# Amacr, Alpha-methylacyl-CoA racemase isoform X1, Mesocricetus auratus [A0A1U7R2C8]

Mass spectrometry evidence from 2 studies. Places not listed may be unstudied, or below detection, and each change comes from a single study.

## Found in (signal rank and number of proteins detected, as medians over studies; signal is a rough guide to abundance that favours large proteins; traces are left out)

- BHK-21 cells [rank 2500 of 7000 (1 study)]
- inferior colliculus [rank 3300 of 5000 (1 study)]

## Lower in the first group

- 4 °C cold exposure vs 37 °C [hamster BHK-21 fibroblast cells]: 1.5-fold (n=4)